por1 – Non-selective voltage-gated ion channel, Schizosaccharomyces pombe

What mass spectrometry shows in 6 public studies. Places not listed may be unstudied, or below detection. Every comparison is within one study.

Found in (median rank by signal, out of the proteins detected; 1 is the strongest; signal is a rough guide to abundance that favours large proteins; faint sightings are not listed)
* cultured cells — #320 of 1800 (4 studies, 230 to 400)

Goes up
* Schizosaccharomyces pombe whole-cell lysates; phosphate-free medium for 4 h vs before starvation: 1.5-fold
* Schizosaccharomyces pombe whole-cell lysates; phosphate-free medium for 8 h vs before starvation: 2.5-fold
* Schizosaccharomyces pombe whole-cell lysates; phosphate-free medium for 12 h vs before starvation: 3.3-fold
* Schizosaccharomyces pombe whole-cell lysates; phosphate-free medium for 24 h vs before starvation: 4.8-fold
* culture medium of Schizosaccharomyces pombe cells grown in defined synthetic medium for 12 h; phosphate starvation for 12 h vs phosphate-replete medium: 4.2-fold (n=3)